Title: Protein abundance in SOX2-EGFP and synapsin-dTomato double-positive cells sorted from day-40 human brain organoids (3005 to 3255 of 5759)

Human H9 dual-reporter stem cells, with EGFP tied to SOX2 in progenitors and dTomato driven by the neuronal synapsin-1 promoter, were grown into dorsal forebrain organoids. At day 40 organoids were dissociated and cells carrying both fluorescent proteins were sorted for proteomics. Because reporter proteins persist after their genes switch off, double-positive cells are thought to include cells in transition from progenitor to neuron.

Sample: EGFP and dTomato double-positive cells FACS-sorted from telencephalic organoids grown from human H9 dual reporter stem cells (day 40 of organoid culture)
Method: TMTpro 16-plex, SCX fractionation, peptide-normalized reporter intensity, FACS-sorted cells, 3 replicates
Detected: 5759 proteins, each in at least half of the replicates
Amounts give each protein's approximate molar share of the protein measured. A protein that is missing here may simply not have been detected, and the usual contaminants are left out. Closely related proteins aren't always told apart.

Cyclin-dependent kinase 16 (CDK16) | 67 ppm
ATP-binding cassette sub-family F member 3 (ABCF3) | 67 ppm
Ribonuclease P protein subunit p20 (POP7) | 67 ppm
Vacuolar protein sorting-associated protein 16 homolog (VPS16) | 67 ppm
Replication factor C subunit 3 (RFC3) | 67 ppm
Transcription initiation factor TFIID subunit 4 (TAF4) | 67 ppm
Coiled-coil domain-containing protein 86 (CCDC86) | 67 ppm
Deoxyribose-phosphate aldolase (DERA) | 67 ppm
Serine/threonine-protein phosphatase PP1-gamma catalytic subunit (PPP1CC) | 67 ppm
Fibroblast growth factor 2 (FGF2) | 67 ppm
Inositol polyphosphate-4-phosphatase type I A (INPP4A) | 67 ppm
Transmembrane protein 245 (TMEM245) | 67 ppm
Serine/arginine-rich splicing factor 12 (SRSF12) | 67 ppm
Ribonuclease H2 subunit B (RNASEH2B) | 67 ppm
Prostaglandin reductase 2 (PTGR2) | 67 ppm
Ran-binding protein 9 (RANBP9) | 67 ppm
Retinoblastoma-associated protein (RB1) | 67 ppm
Zinc finger CCHC-type and RNA-binding motif-containing protein 1 (ZCRB1) | 67 ppm
Trafficking protein particle complex subunit 5 (TRAPPC5) | 67 ppm
Glycogen debranching enzyme (AGL) | 67 ppm
Transcription elongation factor A protein-like 3 (TCEAL3) | 67 ppm
Calbindin (CALB1) | 67 ppm
AN1-type zinc finger protein 5 (ZFAND5) | 67 ppm
Ribosomal RNA small subunit methyltransferase NEP1 (EMG1) | 67 ppm
Mitogen-activated protein kinase 7 (MAPK7) | 66 ppm
GTPase KRas (KRAS) | 66 ppm
Lysosomal alpha-mannosidase (MAN2B1) | 66 ppm
Leukocyte surface antigen CD47 (CD47) | 66 ppm
Arf-GAP domain and FG repeat-containing protein 1 (AGFG1) | 66 ppm
Protein phosphatase 1L (PPM1L) | 66 ppm
PHD finger protein 3 (PHF3) | 66 ppm
Large ribosomal subunit protein uL4m (MRPL4) | 66 ppm
Zinc finger CCHC domain-containing protein 8 (ZCCHC8) | 66 ppm
WD repeat-containing protein 43 (WDR43) | 66 ppm
Translation initiation factor eIF2B subunit beta (EIF2B2) | 66 ppm
3-oxoacyl-[acyl-carrier-protein] reductase (CBR4) | 66 ppm
WW domain-containing adapter protein with coiled-coil (WAC) | 66 ppm
Tuftelin-interacting protein 11 (TFIP11) | 66 ppm
Rab-like protein 6 (RABL6) | 66 ppm
Steroid receptor RNA activator 1 (SRA1) | 66 ppm
Dual specificity calcium/calmodulin-dependent 3',5'-cyclic nucleotide phosphodiesterase 1A (PDE1A) | 66 ppm
REST corepressor 3 (RCOR3) | 66 ppm
Pre-mRNA-splicing factor CWC22 homolog (CWC22) | 66 ppm
Plectin (PLEC) | 66 ppm
Auxilin (DNAJC6) | 66 ppm
Zinc finger protein 316 (ZNF316) | 66 ppm
Alpha-1,2-mannosyltransferase ALG9 (ALG9) | 66 ppm
Dual specificity protein phosphatase 12 (DUSP12) | 66 ppm
Arfaptin-1 (ARFIP1) | 66 ppm
Alanine--tRNA ligase, mitochondrial (AARS2) | 66 ppm
Pre-mRNA-processing factor 39 (PRPF39) | 66 ppm
Histone-lysine N-methyltransferase SMYD3 (SMYD3) | 66 ppm
A-kinase anchor protein 9 (AKAP9) | 66 ppm
Tetratricopeptide repeat protein 9A (TTC9) | 66 ppm
Conserved oligomeric Golgi complex subunit 4 (COG4) | 65 ppm
NADPH:adrenodoxin oxidoreductase, mitochondrial (FDXR) | 65 ppm
2-aminoethanethiol dioxygenase (ADO) | 65 ppm
Dedicator of cytokinesis protein 7 (DOCK7) | 65 ppm
Gem-associated protein 5 (GEMIN5) | 65 ppm
RNA polymerase II-associated protein 3 (RPAP3) | 65 ppm
Golgi integral membrane protein 4 (GOLIM4) | 65 ppm
Oxysterol-binding protein-related protein 2 (OSBPL2) | 65 ppm
Non-structural maintenance of chromosomes element 3 homolog (NSMCE3) | 65 ppm
Geranylgeranyl pyrophosphate synthase (GGPS1) | 65 ppm
GTPase-activating protein and VPS9 domain-containing protein 1 (GAPVD1) | 65 ppm
Autism susceptibility gene 2 protein (AUTS2) | 65 ppm
Pyridoxal-dependent decarboxylase domain-containing protein 1 (PDXDC1) | 65 ppm
Mediator of RNA polymerase II transcription subunit 27 (MED27) | 65 ppm
C-Jun-amino-terminal kinase-interacting protein 3 (MAPK8IP3) | 65 ppm
Protein argonaute-2 (AGO2) | 65 ppm
Transcriptional repressor p66-alpha (GATAD2A) | 65 ppm
Serine--tRNA ligase, mitochondrial (SARS2) | 65 ppm
Intracellular hyaluronan-binding protein 4 (HABP4) | 65 ppm
Neurobeachin (NBEA) | 65 ppm
Transcription factor SOX-11 (SOX11) | 65 ppm
Iron-sulfur cluster assembly 1 homolog, mitochondrial (ISCA1) | 65 ppm
Vasodilator-stimulated phosphoprotein (VASP) | 65 ppm
RalBP1-associated Eps domain-containing protein 1 (REPS1) | 64 ppm
Syntaxin-6 (STX6) | 64 ppm
U3 small nucleolar ribonucleoprotein protein IMP3 (IMP3) | 64 ppm
UBX domain-containing protein 6 (UBXN6) | 64 ppm
Heparan sulfate 2-O-sulfotransferase 1 (HS2ST1) | 64 ppm
ATP synthase subunit s, mitochondrial (DMAC2L) | 64 ppm
DNA replication complex GINS protein PSF3 (GINS3) | 64 ppm
Cohesin subunit SA-1 (STAG1) | 64 ppm
Gamma-adducin (ADD3) | 64 ppm
Ferrochelatase, mitochondrial (FECH) | 64 ppm
BRISC and BRCA1-A complex member 2 (BABAM2) | 64 ppm
T-cell immunomodulatory protein (ITFG1) | 64 ppm
Putative RNA-binding protein 15B (RBM15B) | 64 ppm
von Willebrand factor A domain-containing protein 5A (VWA5A) | 64 ppm
Something about silencing protein 10 (UTP3) | 64 ppm
Protein transport protein Sec24A (SEC24A) | 64 ppm
Large ribosomal subunit protein mL38 (MRPL38) | 64 ppm
Ubiquitin carboxyl-terminal hydrolase 3 (USP3) | 64 ppm
Integrator complex subunit 3 (INTS3) | 64 ppm
Cytosolic arginine sensor for mTORC1 subunit 2 (CASTOR2) | 64 ppm
MAP/microtubule affinity-regulating kinase 3 (MARK3) | 64 ppm
Trans-Golgi network integral membrane protein 2 (TGOLN2) | 64 ppm
Transmembrane protein 214 (TMEM214) | 64 ppm
Histone acetyltransferase KAT7 (KAT7) | 64 ppm
Nidogen-1 (NID1) | 64 ppm
Vacuolar protein sorting-associated protein 51 homolog (VPS51) | 64 ppm
RPA-interacting protein (RPAIN) | 64 ppm
Kinesin-like protein KIF1A (KIF1A) | 64 ppm
PDZ and LIM domain protein 3 (PDLIM3) | 64 ppm
Mitochondrial fission regulator 1-like (MTFR1L) | 64 ppm
Queuine tRNA-ribosyltransferase catalytic subunit 1 (QTRT1) | 63 ppm
Bromodomain-containing protein 2 (BRD2) | 63 ppm
Nucleoside diphosphate kinase homolog 7 (NME7) | 63 ppm
Ras-related protein Rab-39B (RAB39B) | 63 ppm
Cilia- and flagella-associated protein 298 (CFAP298) | 63 ppm
Centrosomal protein of 97 kDa (CEP97) | 63 ppm
Poly(A)-specific ribonuclease PARN (PARN) | 63 ppm
Mitochondrial basic amino acids transporter (SLC25A29) | 63 ppm
RNA N(6)-adenosine-methyltransferase METTL16 (METTL16) | 63 ppm
Ubiquitin carboxyl-terminal hydrolase MINDY-3 (MINDY3) | 63 ppm
CCR4-NOT transcription complex subunit 2 (CNOT2) | 63 ppm
Pumilio homolog 3 (PUM3) | 63 ppm
Proton-coupled zinc antiporter SLC30A9, mitochondrial (SLC30A9) | 63 ppm
Dual specificity mitogen-activated protein kinase kinase 2 (MAP2K2) | 63 ppm
Sphingomyelin phosphodiesterase 4 (SMPD4) | 63 ppm
Retinol dehydrogenase 13 (RDH13) | 63 ppm
Striatin-interacting protein 1 (STRIP1) | 63 ppm
Zinc finger and SCAN domain-containing protein 18 (ZSCAN18) | 63 ppm
Protein MIS12 homolog (MIS12) | 63 ppm
UDP-glucose 4-epimerase (GALE) | 63 ppm
Calcium/calmodulin-dependent protein kinase type II subunit gamma (CAMK2G) | 63 ppm
Peroxisomal membrane protein 11B (PEX11B) | 63 ppm
Ataxin-2 (ATXN2) | 63 ppm
Serine/threonine-protein phosphatase 2B catalytic subunit beta isoform (PPP3CB) | 63 ppm
N-alpha-acetyltransferase 40 (NAA40) | 63 ppm
M-phase phosphoprotein 6 (MPHOSPH6) | 63 ppm
RUN and FYVE domain-containing protein 1 (RUFY1) | 63 ppm
Basigin (BSG) | 63 ppm
E3 ubiquitin-protein ligase CBL (CBL) | 63 ppm
Torsin-1A-interacting protein 2 (TOR1AIP2) | 63 ppm
Small ribosomal subunit protein uS2m (MRPS2) | 63 ppm
Synaptophysin (SYP) | 63 ppm
Probable phospholipid-transporting ATPase IIA (ATP9A) | 63 ppm
Protein Wiz (WIZ) | 63 ppm
Insulin-degrading enzyme (IDE) | 63 ppm
Mini-chromosome maintenance complex-binding protein (MCMBP) | 63 ppm
Scaffold protein ILK (ILK) | 63 ppm
Alpha-N-acetylgalactosaminidase (NAGA) | 62 ppm
Elongation factor-like GTPase 1 (EFL1) | 62 ppm
Transmembrane protein 126A (TMEM126A) | 62 ppm
N(6)-adenosine-methyltransferase non-catalytic subunit METTL14 (METTL14) | 62 ppm
Deoxyhypusine synthase (DHPS) | 62 ppm
Guanine nucleotide-binding protein G(z) subunit alpha (GNAZ) | 62 ppm
Lys-63-specific deubiquitinase BRCC36 (BRCC3) | 62 ppm
RRP15-like protein (RRP15) | 62 ppm
Pre-mRNA-processing factor 17 (CDC40) | 62 ppm
Protein kinase C alpha type (PRKCA) | 62 ppm
SWI/SNF-related matrix-associated actin-dependent regulator of chromatin subfamily E member 1-related (HMG20B) | 62 ppm
Protein transport protein Sec24B (SEC24B) | 62 ppm
Nucleolar protein 16 (NOP16) | 62 ppm
Glutathione S-transferase kappa 1 (GSTK1) | 62 ppm
Protein phosphatase 1E (PPM1E) | 62 ppm
POZ-, AT hook-, and zinc finger-containing protein 1 (PATZ1) | 62 ppm
DNA mismatch repair protein Mlh1 (MLH1) | 62 ppm
Ubiquitin carboxyl-terminal hydrolase 15 (USP15) | 62 ppm
Protein FAM133B (FAM133B) | 62 ppm
Superkiller complex protein 3 (SKIC3) | 62 ppm
Zinc finger protein 384 (ZNF384) | 62 ppm
Solute carrier family 66 member 2 (SLC66A2) | 62 ppm
Chitinase domain-containing protein 1 (CHID1) | 62 ppm
Protein disulfide-isomerase A5 (PDIA5) | 62 ppm
rRNA-processing protein FCF1 homolog (FCF1) | 62 ppm
Hippocalcin-like protein 1 (HPCAL1) | 62 ppm
Torsin-1A (TOR1A) | 62 ppm
[Pyruvate dehydrogenase [acetyl-transferring]]-phosphatase 1, mitochondrial (PDP1) | 62 ppm
Inactive C-alpha-formylglycine-generating enzyme 2 (SUMF2) | 62 ppm
Band 4.1-like protein 1 (EPB41L1) | 61 ppm
Periphilin-1 (PPHLN1) | 61 ppm
Mitochondrial carrier homolog 1 (MTCH1) | 61 ppm
Ribosome biogenesis protein NOP53 (NOP53) | 61 ppm
Zinc finger and BTB domain-containing protein 14 (ZBTB14) | 61 ppm
mRNA (2'-O-methyladenosine-N(6)-)-methyltransferase (PCIF1) | 61 ppm
UPF0449 protein C19orf25 (C19orf25) | 61 ppm
Constitutive coactivator of PPAR-gamma-like protein 1 (FAM120A) | 61 ppm
DNA primase large subunit (PRIM2) | 61 ppm
Large ribosomal subunit protein mL66 (MRPS18A) | 61 ppm
GTP-binding protein REM 2 (REM2) | 61 ppm
HLA class I histocompatibility antigen, A alpha chain (HLA-A) | 61 ppm
Xyloside xylosyltransferase 1 (XXYLT1) | 61 ppm
Serine/threonine-protein phosphatase 2A 56 kDa regulatory subunit beta isoform (PPP2R5B) | 61 ppm
Stromal cell-derived factor 2-like protein 1 (SDF2L1) | 61 ppm
CD81 antigen (CD81) | 61 ppm
Protoporphyrinogen oxidase (PPOX) | 61 ppm
NF-kappa-B essential modulator (IKBKG) | 61 ppm
Oligoribonuclease, mitochondrial (REXO2) | 61 ppm
E3 ubiquitin-protein ligase ZNF598 (ZNF598) | 61 ppm
General transcription factor 3C polypeptide 3 (GTF3C3) | 61 ppm
Ribosomal protein S6 kinase alpha-5 (RPS6KA5) | 61 ppm
DNA mismatch repair protein Msh3 (MSH3) | 61 ppm
Ceramide-1-phosphate transfer protein (CPTP) | 61 ppm
RNA polymerase-associated protein LEO1 (LEO1) | 61 ppm
Golgi-associated PDZ and coiled-coil motif-containing protein (GOPC) | 61 ppm
Probable ATP-dependent RNA helicase DDX41 (DDX41) | 61 ppm
CCR4-NOT transcription complex subunit 10 (CNOT10) | 60 ppm
Transmembrane protein 209 (TMEM209) | 60 ppm
E3 ubiquitin-protein ligase UHRF1 (UHRF1) | 60 ppm
45 kDa calcium-binding protein (SDF4) | 60 ppm
WD repeat domain phosphoinositide-interacting protein 2 (WIPI2) | 60 ppm
Serine/threonine-protein kinase BRSK2 (BRSK2) | 60 ppm
Lysine-specific demethylase RSBN1L (RSBN1L) | 60 ppm
Headcase protein homolog (HECA) | 60 ppm
Neurochondrin (NCDN) | 60 ppm
Solute carrier family 25 member 53 (SLC25A53) | 60 ppm
Histone H1t (H1-6) | 60 ppm
Transcription factor SOX-4 (SOX4) | 60 ppm
Sorbin and SH3 domain-containing protein 2 (SORBS2) | 60 ppm
Mitochondrial import inner membrane translocase subunit Tim21 (TIMM21) | 60 ppm
Ribonucleases P/MRP protein subunit POP1 (POP1) | 60 ppm
Protein farnesyltransferase/geranylgeranyltransferase type-1 subunit alpha (FNTA) | 60 ppm
Acyl-CoA:lysophosphatidylglycerol acyltransferase 1 (LPGAT1) | 59 ppm
Serine/threonine-protein kinase WNK1 (WNK1) | 59 ppm
E3 ubiquitin-protein ligase RBBP6 (RBBP6) | 59 ppm
Sideroflexin-5 (SFXN5) | 59 ppm
CREB-regulated transcription coactivator 1 (CRTC1) | 59 ppm
Glycylpeptide N-tetradecanoyltransferase 2 (NMT2) | 59 ppm
Cyclin-K (CCNK) | 59 ppm
B-cell CLL/lymphoma 7 protein family member C (BCL7C) | 59 ppm
Endophilin-A1 (SH3GL2) | 59 ppm
Gem-associated protein 8 (GEMIN8) | 59 ppm
Focal adhesion kinase 1 (PTK2) | 59 ppm
Protein tyrosine phosphatase type IVA 2 (PTP4A2) | 59 ppm
Adipose-secreted signaling protein (ADISSP) | 59 ppm
Nucleus accumbens-associated protein 1 (NACC1) | 59 ppm
Mediator of DNA damage checkpoint protein 1 (MDC1) | 59 ppm
Single-strand selective monofunctional uracil DNA glycosylase (SMUG1) | 59 ppm
[F-actin]-monooxygenase MICAL1 (MICAL1) | 59 ppm
Mediator of RNA polymerase II transcription subunit 17 (MED17) | 59 ppm
Fructose-2,6-bisphosphatase TIGAR (TIGAR) | 59 ppm
REST corepressor 1 (RCOR1) | 59 ppm
Elongator complex protein 1 (ELP1) | 59 ppm
Snurportin-1 (SNUPN) | 59 ppm
Large ribosomal subunit protein uL16m (MRPL16) | 59 ppm
PDZ and LIM domain protein 4 (PDLIM4) | 59 ppm
BRCA1-A complex subunit Abraxas 1 (ABRAXAS1) | 59 ppm
Kinesin-associated protein 3 (KIFAP3) | 59 ppm
Nicastrin (NCSTN) | 59 ppm
Zinc finger protein 830 (ZNF830) | 59 ppm
Nucleosome-remodeling factor subunit BPTF (BPTF) | 59 ppm
Cytoplasmic FMR1-interacting protein 1 (CYFIP1) | 58 ppm
Mitogen-activated protein kinase 14 (MAPK14) | 58 ppm
Small ribosomal subunit protein uS14m (MRPS14) | 58 ppm
BRISC and BRCA1-A complex member 1 (BABAM1) | 58 ppm
Aladin (AAAS) | 58 ppm
Ras association domain-containing protein 2 (RASSF2) | 58 ppm